== Glycylproline ==

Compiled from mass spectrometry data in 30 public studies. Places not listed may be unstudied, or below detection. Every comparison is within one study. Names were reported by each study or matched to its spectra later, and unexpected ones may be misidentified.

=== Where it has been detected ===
blood plasma (Homo sapiens); 4 studies
skeletal muscle (Bos taurus); 2 studies
blood serum (Homo sapiens); 2 studies
saliva (Homo sapiens); 2 studies
feces (Homo sapiens); 2 studies
blood serum (Mus musculus); 2 studies
liver (Mus musculus); 2 studies
feces (Mus musculus); 2 studies
cultured cells (Auxenochlorella protothecoides); 1 study
scalp (Homo sapiens); 1 study
liver (Homo sapiens); 1 study
cerebrospinal fluid (Homo sapiens); 1 study
esophagus (Homo sapiens); 1 study
lung (Mus musculus); 1 study
heart (Mus musculus); 1 study
cecal contents (Mus musculus with Clostridium sporogenes); 1 study
feces (Mus musculus with Clostridium sporogenes); 1 study
urine (Mus musculus); 1 study
stomach contents (Mus musculus); 1 study
proximal small intestine contents (Mus musculus); 1 study
mid small intestine contents (Mus musculus); 1 study
distal small intestine contents (Mus musculus); 1 study
cecal contents (Mus musculus); 1 study
colon contents (Mus musculus); 1 study
kidney (Mus musculus); 1 study
spleen (Mus musculus); 1 study
feces (Mus musculus with Limosilactobacillus reuteri); 1 study
extensor digitorum longus muscle (Mus musculus); 1 study
soleus muscle (Mus musculus); 1 study
fruit (Phoenix dactylifera); 1 study
tadpole (Xenopus tropicalis); 1 study
whole tadpole (Xenopus tropicalis); 1 study

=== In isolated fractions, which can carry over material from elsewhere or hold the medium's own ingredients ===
reactor water, culture medium (microbial community); 1 study

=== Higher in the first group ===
grain-based chow vs low-fiber purified diet, both with anti-PD-1 — feces of female C57BL/6J mice bearing subcutaneous tumors — 2.3x (n=6)
cecal ligation and puncture sepsis (24 h) vs sham, both given 12C-serine — kidney of adult mice — 1.8x (n=4)

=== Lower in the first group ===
amlodipine vs DMSO vehicle — human A549 lung adenocarcinoma cells — 1.6x (n=12)
high-cellulose purified diet vs low-fiber purified diet, both with anti-PD-1 — feces of female C57BL/6J mice bearing subcutaneous tumors — 2.2x (n=6)
high-cellulose purified diet with 1.9% inulin vs low-fiber purified diet, both with anti-PD-1 — feces of female C57BL/6J mice bearing subcutaneous tumors — 1.9x (n=6)
high-cellulose purified diet with 8% inulin vs low-fiber purified diet, both with anti-PD-1 — feces of female C57BL/6J mice bearing subcutaneous tumors — 2.1x (n=6)